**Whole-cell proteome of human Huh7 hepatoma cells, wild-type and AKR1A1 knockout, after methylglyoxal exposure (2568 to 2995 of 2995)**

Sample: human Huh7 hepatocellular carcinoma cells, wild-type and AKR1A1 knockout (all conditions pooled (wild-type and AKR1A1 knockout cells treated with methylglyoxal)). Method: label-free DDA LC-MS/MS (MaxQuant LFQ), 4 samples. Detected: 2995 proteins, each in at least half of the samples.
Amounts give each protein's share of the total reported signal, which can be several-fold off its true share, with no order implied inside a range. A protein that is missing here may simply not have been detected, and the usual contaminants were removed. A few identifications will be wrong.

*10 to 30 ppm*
  AAK1, AP2-associated protein kinase 1
  AARS2, Alanine--tRNA ligase, mitochondrial
  AARSD1, Alanyl-tRNA editing protein Aarsd1
  AASDHPPT, L-aminoadipate-semialdehyde dehydrogenase-phosphopantetheinyl transferase
  ABCB6, ATP-binding cassette sub-family B member 6
  ABHD11, sn-1-specific diacylglycerol lipase ABHD11
  ABLIM1, Actin-binding LIM protein 1
  ABRAXAS2, BRISC complex subunit Abraxas 2
  ACSF2, Medium-chain acyl-CoA ligase ACSF2, mitochondrial
  ADGRE5, Adhesion G protein-coupled receptor E5
  ADPRS, ADP-ribosylhydrolase ARH3
  AGFG2, Arf-GAP domain and FG repeat-containing protein 2
  AGR2, Anterior gradient protein 2 homolog
  AK6, Adenylate kinase isoenzyme 6
  ALG5, Dolichyl-phosphate beta-glucosyltransferase
  AMPD2, AMP deaminase 2
  ANKFY1, Rabankyrin-5
  ANKRD17, Ankyrin repeat domain-containing protein 17
  AP3S1, AP-3 complex subunit sigma-1
  APBB1IP, Amyloid beta A4 precursor protein-binding family B member 1-interacting protein
  APIP, Methylthioribulose-1-phosphate dehydratase
  ARFGEF1, Brefeldin A-inhibited guanine nucleotide-exchange protein 1
  ARHGAP17, Rho GTPase-activating protein 17
  ARHGEF1, Rho guanine nucleotide exchange factor 1
  ARHGEF2, Rho guanine nucleotide exchange factor 2
  ARID3B, AT-rich interactive domain-containing protein 3B
  ARSL, Arylsulfatase L
  ASF1A, Histone chaperone ASF1A
  ASGR1, Asialoglycoprotein receptor 1
  ASL, Argininosuccinate lyase
  ASPSCR1, Tether containing UBX domain for GLUT4
  ATAD3B, ATPase family AAA domain-containing protein 3B
  ATP6AP1, V-type proton ATPase subunit S1
  ATRX, Transcriptional regulator ATRX
  ATXN2, Ataxin-2
  AUH, Methylglutaconyl-CoA hydratase, mitochondrial
  AURKB, Aurora kinase B
  B4GALT1, Beta-1,4-galactosyltransferase 1
  BAIAP2, BAR/IMD domain-containing adapter protein 2
  BCKDHA, 2-oxoisovalerate dehydrogenase subunit alpha, mitochondrial
  BCKDK, Branched-chain alpha-ketoacid dehydrogenase kinase
  BICD2, Protein bicaudal D homolog 2
  BRD3, Bromodomain-containing protein 3
  C19orf25, UPF0449 protein C19orf25
  C3, Complement C3
  C9orf78, Splicing factor C9orf78
  CAB39, Calcium-binding protein 39
  CAMK2G, Calcium/calmodulin-dependent protein kinase type II subunit gamma
  CAPN6, Calpain-6
  CASK, Peripheral plasma membrane protein CASK
  CASP7, Caspase-7
  CASP8, Caspase-8
  CBR4, 3-oxoacyl-[acyl-carrier-protein] reductase
  CC2D1B, Coiled-coil and C2 domain-containing protein 1B
  CCDC137, Coiled-coil domain-containing protein 137
  CCDC22, Coiled-coil domain-containing protein 22
  CCNB1, G2/mitotic-specific cyclin-B1
  CD109, CD109 antigen
  CDC123, Translation initiation factor eIF2 assembly protein
  CDC42EP1, Cdc42 effector protein 1
  CDCP1, CUB domain-containing protein 1
  CDH1, Cadherin-1
  CDK5, Cyclin-dependent kinase 5
  CDKN2AIP, CDKN2A-interacting protein
  CEACAM1, Cell adhesion molecule CEACAM1
  CEMIP2, Cell surface hyaluronidase CEMIP2
  CEP55, Centrosomal protein of 55 kDa
  CHD1L, Chromodomain-helicase-DNA-binding protein 1-like
  CHID1, Chitinase domain-containing protein 1
  CHMP1B, Charged multivesicular body protein 1b
  CHMP7, Charged multivesicular body protein 7
  CLGN, Calmegin
  CLIP2, CAP-Gly domain-containing linker protein 2
  CNPY4, Protein canopy homolog 4
  COA7, Cytochrome c oxidase assembly factor 7
  COASY, Bifunctional coenzyme A synthase
  COG2, Conserved oligomeric Golgi complex subunit 2
  COL6A1, Collagen alpha-1(VI) chain
  COMMD4, COMM domain-containing protein 4
  COMMD9, COMM domain-containing protein 9
  COQ8A, Atypical kinase COQ8A, mitochondrial
  CPM, Carboxypeptidase M
  CPS1, Carbamoyl-phosphate synthase [ammonia], mitochondrial
  CPSF4, Cleavage and polyadenylation specificity factor subunit 4
  CPT1A, Carnitine O-palmitoyltransferase 1, liver isoform
  CPVL, Probable serine carboxypeptidase CPVL
  CREBBP/EP300, CREB-binding protein
  CRYM, Ketimine reductase mu-crystallin
  CSK, Tyrosine-protein kinase CSK
  CSNK1D, Casein kinase I isoform delta
  CSRP2, Cysteine and glycine-rich protein 2
  CTBP2, C-terminal-binding protein 2
  CTSL, Procathepsin L
  CTSS, Cathepsin S
  CUL1, Cullin-1
  CUSTOS, Protein CUSTOS
  CXADR, Coxsackievirus and adenovirus receptor
  CYP51A1, Lanosterol 14-alpha demethylase
  DCBLD2, Discoidin, CUB and LCCL domain-containing protein 2
  DCK, Deoxycytidine kinase
  DCPS, m7GpppX diphosphatase
  DDX20, Probable ATP-dependent RNA helicase DDX20
  DENR, Density-regulated protein
  DHCR7, 7-dehydrocholesterol reductase
  DHRS4/DHRS4L2/DHRS4L1, Dehydrogenase/reductase SDR family member 4
  DHX36, ATP-dependent DNA/RNA helicase DHX36
  DHX37, Probable ATP-dependent RNA helicase DHX37
  DIDO1, Death-inducer obliterator 1
  DNAAF5, Dynein axonemal assembly factor 5
  DNAJC13, DnaJ homolog subfamily C member 13
  DNMBP, Dynamin-binding protein
  DPF2, Zinc finger protein ubi-d4
  DPM1, Dolichol-phosphate mannosyltransferase subunit 1
  DPP9, Dipeptidyl peptidase 9
  DTX3L, E3 ubiquitin-protein ligase DTX3L
  DUSP9, Dual specificity protein phosphatase 9
  ECHDC1, Ethylmalonyl-CoA decarboxylase
  ECSIT, Evolutionarily conserved signaling intermediate in Toll pathway, mitochondrial
  EHBP1L1, EH domain-binding protein 1-like protein 1
  EIF2B5, Translation initiation factor eIF2B subunit epsilon
  ELMOD2, ELMO domain-containing protein 2
  ENDOG, Endonuclease G, mitochondrial
  ENPP1, Ectonucleotide pyrophosphatase/phosphodiesterase family member 1
  EPB41L5, Band 4.1-like protein 5
  EPDR1, Mammalian ependymin-related protein 1
  EPHA2, Ephrin type-A receptor 2
  EPS15, Epidermal growth factor receptor substrate 15
  EPS15L1, Epidermal growth factor receptor substrate 15-like 1
  ESF1, ESF1 homolog
  EXOSC8, Exosome complex component RRP43
  FADS1, Acyl-CoA (8-3)-desaturase
  FAM114A2, Protein FAM114A2
  FDFT1, Squalene synthase
  FHOD1, FH1/FH2 domain-containing protein 1
  FKBP7, Peptidyl-prolyl cis-trans isomerase FKBP7
  FLAD1, FAD synthase
  FLRT3, Leucine-rich repeat transmembrane protein FLRT3
  FMNL2/FMNL3, Formin-like protein 2
  FOXK1, Forkhead box protein K1
  GAK, Cyclin-G-associated kinase
  GALNT7, N-acetylgalactosaminyltransferase 7
  GINS3, DNA replication complex GINS protein PSF3
  GK3/GK, Glycerol kinase 3
  GLRX5, Glutaredoxin-related protein 5, mitochondrial
  GNL1, Guanine nucleotide-binding protein-like 1
  GNPNAT1, Glucosamine 6-phosphate N-acetyltransferase
  GOPC, Golgi-associated PDZ and coiled-coil motif-containing protein
  GOSR2, Golgi SNAP receptor complex member 2
  GPC3, Glypican-3
  GPX8, Probable glutathione peroxidase 8
  GTF2E1, General transcription factor IIE subunit 1
  GTF3C5, General transcription factor 3C polypeptide 5
  HACL1, 2-hydroxyacyl-CoA lyase 1
  HAGH, Hydroxyacylglutathione hydrolase, mitochondrial
  HAX1, HCLS1-associated protein X-1
  HCCS, Holocytochrome c-type synthase
  HDHD5, Haloacid dehalogenase-like hydrolase domain-containing 5
  HECTD1, E3 ubiquitin-protein ligase HECTD1
  HELLS, Lymphoid-specific helicase
  HEXA, Beta-hexosaminidase subunit alpha
  HIBCH, 3-hydroxyisobutyryl-CoA hydrolase, mitochondrial
  HM13, Signal peptide peptidase
  HMGN1, Non-histone chromosomal protein HMG-14
  HNF1A, Hepatocyte nuclear factor 1-alpha
  HNRNPLL, Heterogeneous nuclear ribonucleoprotein L-like
  HOOK3, Protein Hook homolog 3
  HS2ST1, Heparan sulfate 2-O-sulfotransferase 1
  HSF1, Heat shock factor protein 1
  HSPA13, Heat shock 70 kDa protein 13
  IAH1, Isoamyl acetate-hydrolyzing esterase 1 homolog
  IDI1, Isopentenyl-diphosphate Delta-isomerase 1
  IGBP1, Immunoglobulin-binding protein 1
  IKBKG, NF-kappa-B essential modulator
  IMPA2, Inositol monophosphatase 2
  IMPDH1, Inosine-5'-monophosphate dehydrogenase 1
  INPPL1, Phosphatidylinositol 3,4,5-trisphosphate 5-phosphatase 2
  INTS13, Integrator complex subunit 13
  IRF2BPL, Probable E3 ubiquitin-protein ligase IRF2BPL
  ISCA1, Iron-sulfur cluster assembly 1 homolog, mitochondrial
  ISY1, Pre-mRNA-splicing factor ISY1 homolog
  ITM2B, Integral membrane protein 2B
  IVD, Isovaleryl-CoA dehydrogenase, mitochondrial
  JAG1, Protein jagged-1
  JMJD6, Bifunctional arginine demethylase and lysyl-hydroxylase JMJD6
  KCTD12, BTB/POZ domain-containing protein KCTD12
  KDM3B, Lysine-specific demethylase 3B
  KIF13B, Kinesin-like protein KIF13B
  KIF22, Kinesin-like protein KIF22
  LAD1, Ladinin-1
  LAMA4, Laminin subunit alpha-4
  LAMA5, Laminin subunit alpha-5
  LARP7, La-related protein 7
  LARS2, Leucine--tRNA ligase, mitochondrial
  LEMD2, LEM domain-containing protein 2
  LIG3, DNA ligase 3
  LIMCH1, LIM and calponin homology domains-containing protein 1
  LNPK, Endoplasmic reticulum junction formation protein lunapark
  LRWD1, Leucine-rich repeat and WD repeat-containing protein 1
  LSR, Lipolysis-stimulated lipoprotein receptor
  LSS, Lanosterol synthase
  MACROD1, ADP-ribose glycohydrolase MACROD1
  MAGED1, Melanoma-associated antigen D1
  MAP1S, Microtubule-associated protein 1S
  MARK2, Serine/threonine-protein kinase MARK2
  MEAK7, MTOR-associated protein MEAK7
  MET, Hepatocyte growth factor receptor
  MGLL, Monoglyceride lipase
  MMP14, Matrix metalloproteinase-14
  MMUT, Methylmalonyl-CoA mutase, mitochondrial
  MOB1A/MOB1B, MOB kinase activator 1A
  MPDU1, Mannose-P-dolichol utilization defect 1 protein
  MPG, DNA-3-methyladenine glycosylase
  MRGBP, MRG/MORF4L-binding protein
  MRPS10, Small ribosomal subunit protein uS10m
  MRPS26, Small ribosomal subunit protein mS26
  MSI1, RNA-binding protein Musashi homolog 1
  MTA1/MTA3, Metastasis-associated protein MTA1
  MTARC1, Mitochondrial amidoxime-reducing component 1
  MTIF2, Translation initiation factor IF-2, mitochondrial
  NAA25, N-alpha-acetyltransferase 25, NatB auxiliary subunit
  NBN, Nibrin
  NDC80, Kinetochore protein NDC80 homolog
  NDEL1/NDE1, Nuclear distribution protein nudE-like 1
  NDRG1, Protein NDRG1
  NDRG2, Protein NDRG2
  NDUFA7, NADH dehydrogenase [ubiquinone] 1 alpha subcomplex subunit 7
  NDUFAF4, NADH dehydrogenase [ubiquinone] 1 alpha subcomplex assembly factor 4
  NECAP2, Adaptin ear-binding coat-associated protein 2
  NECTIN2, Nectin-2
  NHERF2, Na(+)/H(+) exchange regulatory cofactor NHE-RF2
  NLE1, Notchless protein homolog 1
  NOL9, Polynucleotide 5'-hydroxyl-kinase NOL9
  NPC1, NPC intracellular cholesterol transporter 1
  NRBP1, Nuclear receptor-binding protein
  NRCAM, Neuronal cell adhesion molecule
  NSA2, Ribosome biogenesis protein NSA2 homolog
  NTMT1, N-terminal Xaa-Pro-Lys N-methyltransferase 1
  NUDCD1, NudC domain-containing protein 1
  NUDT9, ADP-ribose pyrophosphatase, mitochondrial
  NUP188, Nucleoporin NUP188
  NUP43, Nucleoporin Nup43
  NUP58, Nucleoporin p58/p45
  NXN, Nucleoredoxin
  OFD1, Centriole and centriolar satellite protein OFD1
  OPTN, Optineurin
  PALLD, Palladin
  PAPOLA, Poly(A) polymerase alpha
  PARP4, Protein mono-ADP-ribosyltransferase PARP4
  PAX8, Paired box protein Pax-8
  PBK, Lymphokine-activated killer T-cell-originated protein kinase
  PCCB, Propionyl-CoA carboxylase beta chain, mitochondrial
  PCID2, PCI domain-containing protein 2
  PCM1, Pericentriolar material 1 protein
  PDCD4, Programmed cell death protein 4
  PHF3, PHD finger protein 3
  PHIP, PH-interacting protein
  PI4K2A, Phosphatidylinositol 4-kinase type 2-alpha
  PIP4K2C, Phosphatidylinositol 5-phosphate 4-kinase type-2 gamma
  PLEKHA5, Pleckstrin homology domain-containing family A member 5
  PLXNB2, Plexin-B2
  POLR2D, DNA-directed RNA polymerase II subunit RPB4
  POLR2J3/POLR2J2/POLR2J, DNA-directed RNA polymerase II subunit RPB11-b2
  POM121/POM121C, Nuclear envelope pore membrane protein POM 121
  POMK, Protein O-mannose kinase
  PPHLN1, Periphilin-1
  PPIC, Peptidyl-prolyl cis-trans isomerase C
  PPP1R10, Serine/threonine-protein phosphatase 1 regulatory subunit 10
  PRCC, Proline-rich protein PRCC
  PROX1, Prospero homeobox protein 1
  PRXL2A, Peroxiredoxin-like 2A
  PTBP2, Polypyrimidine tract-binding protein 2
  PTPRJ, Receptor-type tyrosine-protein phosphatase eta
  PTPRS, Receptor-type tyrosine-protein phosphatase S
  PUS1, Pseudouridylate synthase 1 homolog
  PUS7, Pseudouridylate synthase 7 homolog
  PWP1, Periodic tryptophan protein 1 homolog
  PYCR3, Pyrroline-5-carboxylate reductase 3
  RAB11FIP1, Rab11 family-interacting protein 1
  RAB35, Ras-related protein Rab-35
  RAB4A, Ras-related protein Rab-4A
  RABEP1, Rab GTPase-binding effector protein 1
  RABEP2, Rab GTPase-binding effector protein 2
  RASA1, Ras GTPase-activating protein 1
  RBBP5, Retinoblastoma-binding protein 5
  RBM12B, RNA-binding protein 12B
  RBM42, RNA-binding protein 42
  RBM4B, RNA-binding protein 4B
  RBMS2, RNA-binding motif, single-stranded-interacting protein 2
  RBP1, Retinol-binding protein 1
  RCOR1/RCOR3, REST corepressor 1
  RDH11, Retinol dehydrogenase 11
  RDH13, Retinol dehydrogenase 13
  REXO4, RNA exonuclease 4
  RGS10, Regulator of G-protein signaling 10
  RIF1, Telomere-associated protein RIF1
  RIN1, Ras and Rab interactor 1
  RIPK1, Receptor-interacting serine/threonine-protein kinase 1
  RRP7A, Ribosomal RNA-processing protein 7 homolog A
  RSF1, Remodeling and spacing factor 1
  RTF2, Replication termination factor 2
  RUFY1, RUN and FYVE domain-containing protein 1
  S100P, Protein S100-P
  SACM1L, Phosphatidylinositol-3-phosphatase SAC1
  SAMHD1, Deoxynucleoside triphosphate triphosphohydrolase SAMHD1
  SARDH, Sarcosine dehydrogenase, mitochondrial
  SCAF11, Protein SCAF11
  SCLY, Selenocysteine lyase
  SCPEP1, Retinoid-inducible serine carboxypeptidase
  SCYL1, N-terminal kinase-like protein
  SETD3, Actin-histidine N-methyltransferase
  SH3GLB1, Endophilin-B1
  SH3GLB2, Endophilin-B2
  SIN3A, Paired amphipathic helix protein Sin3a
  SIRPA, Tyrosine-protein phosphatase non-receptor type substrate 1
  SKIC3, Superkiller complex protein 3
  SLAIN2, SLAIN motif-containing protein 2
  SLC20A2, Sodium-dependent phosphate transporter 2
  SLC26A2, Sulfate transporter
  SLC38A2, Sodium-coupled neutral amino acid symporter 2
  SLC4A1AP, Kanadaptin
  SLC4A2, Anion exchange protein 2
  SLC7A5, Large neutral amino acids transporter small subunit 1
  SMTN, Smoothelin
  SNAP29, Synaptosomal-associated protein 29
  SNAPIN, SNARE-associated protein Snapin
  SNRNP27, U4/U6.U5 small nuclear ribonucleoprotein 27 kDa protein
  SNTB2, Beta-2-syntrophin
  SNX17, Sorting nexin-17
  SNX27, Sorting nexin-27
  SNX4, Sorting nexin-4
  SP100, Nuclear autoantigen Sp-100
  SPECC1L, Cytospin-A
  SPP1, Osteopontin
  SQLE, Squalene monooxygenase
  STAM, Signal transducing adapter molecule 1
  STARD10, START domain-containing protein 10
  STBD1, Starch-binding domain-containing protein 1
  STEAP3, Metalloreductase STEAP3
  STK3/STK4, Serine/threonine-protein kinase 3
  STX17, Syntaxin-17
  STX18, Syntaxin-18
  STX4, Syntaxin-4
  STX6, Syntaxin-6
  STX8, Syntaxin-8
  STXBP3, Syntaxin-binding protein 3
  SULT1A1/SULT1A2, Sulfotransferase 1A1
  SUN1, SUN domain-containing protein 1
  TAP1, Antigen peptide transporter 1
  TERF2, Telomeric repeat-binding factor 2
  THYN1, Thymocyte nuclear protein 1
  TK1, Thymidine kinase, cytosolic
  TM9SF2, Transmembrane 9 superfamily member 2
  TMX3, Protein disulfide-isomerase TMX3
  TNIK, TRAF2 and NCK-interacting protein kinase
  TPP1, Tripeptidyl-peptidase 1
  TRA2A, Transformer-2 protein homolog alpha
  TRAPPC3, Trafficking protein particle complex subunit 3
  TRIO, Triple functional domain protein
  TRIP13, Pachytene checkpoint protein 2 homolog
  TRNT1, CCA tRNA nucleotidyltransferase 1, mitochondrial
  TRUB1, Pseudouridylate synthase TRUB1
  TSC22D1/TSC22D3/TSC22D4/…, TSC22 domain family protein 1
  TXNDC15, Thioredoxin domain-containing protein 15
  UBAP2, Ubiquitin-associated protein 2
  UBE2G1, Ubiquitin-conjugating enzyme E2 G1
  UBE2H, Ubiquitin-conjugating enzyme E2 H
  UBL4A, Ubiquitin-like protein 4A
  UBLCP1, Ubiquitin-like domain-containing CTD phosphatase 1
  UBR5, E3 ubiquitin-protein ligase UBR5
  UGT1A9/UGT1A7/UGT1A8/…, UDP-glucuronosyltransferase 1A9
  UROD, Uroporphyrinogen decarboxylase
  USE1, Vesicle transport protein USE1
  USP15, Ubiquitin carboxyl-terminal hydrolase 15
  VPS37B, Vacuolar protein sorting-associated protein 37B
  WDR33, pre-mRNA 3' end processing protein WDR33
  XPO7, Exportin-7
  YES1, Tyrosine-protein kinase Yes
  YJU2, Splicing factor YJU2
  YPEL5, Protein yippee-like 5
  YTHDC1, YTH domain-containing protein 1
  ZC3H11A, Zinc finger CCCH domain-containing protein 11A
  ZC3H14, Zinc finger CCCH domain-containing protein 14
  ZC3HAV1L, Zinc finger CCCH-type antiviral protein 1-like
  ZFP42/YY1/YY2, Zinc finger protein 42 homolog
  ZFYVE16, Zinc finger FYVE domain-containing protein 16
  ZPR1, Zinc finger protein ZPR1

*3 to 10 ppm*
  AGT, Angiotensinogen
  ANXA13, Annexin A13
  ATL2, Atlastin-2
  ATP2B4, Plasma membrane calcium-transporting ATPase 4
  CEBPA, CCAAT/enhancer-binding protein alpha
  CHST13, Carbohydrate sulfotransferase 13
  DCXR, L-xylulose reductase
  DNAJC1, DnaJ homolog subfamily C member 1
  ENG, Endoglin
  FNDC3A, Fibronectin type-III domain-containing protein 3A
  GGA2, ADP-ribosylation factor-binding protein GGA2
  GGCX, Vitamin K-dependent gamma-carboxylase
  GJA1, Gap junction alpha-1 protein
  GRK2, Beta-adrenergic receptor kinase 1
  HNF4A, Hepatocyte nuclear factor 4-alpha
  MGAT1, Alpha-1,3-mannosyl-glycoprotein 2-beta-N-acetylglucosaminyltransferase
  MPC2, Mitochondrial pyruvate carrier 2
  MTUS1, Microtubule-associated tumor suppressor 1
  NCK1, SH2/SH3 adapter protein NCK1
  NES, Nestin
  ORM1, Alpha-1-acid glycoprotein 1
  PARP10, Protein mono-ADP-ribosyltransferase PARP10
  PIK3AP1, Phosphoinositide 3-kinase adapter protein 1
  POU2F1, POU domain, class 2, transcription factor 1
  PSMB9, Proteasome subunit beta type-9
  RAP1GDS1, Rap1 GTPase-GDP dissociation stimulator 1
  RBP2, Retinol-binding protein 2
  SCO2, Protein SCO2 homolog, mitochondrial
  ST6GAL1, Beta-galactoside alpha-2,6-sialyltransferase 1
  STRBP, Spermatid perinuclear RNA-binding protein
  SYNE2, Nesprin-2
  TAGLN, Transgelin
  TIMMDC1, Complex I assembly factor TIMMDC1, mitochondrial
  TRIR, Telomerase RNA component interacting RNase
  UBL7, Ubiquitin-like protein 7
  VWA8, von Willebrand factor A domain-containing protein 8
  WDR44, WD repeat-containing protein 44

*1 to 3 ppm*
  ABAT, 4-aminobutyrate aminotransferase, mitochondrial
  ASS1, Argininosuccinate synthase
  COL2A1, Collagen alpha-1(II) chain
  ZCCHC3, Zinc finger CCHC domain-containing protein 3

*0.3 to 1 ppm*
  CES1, Liver carboxylesterase 1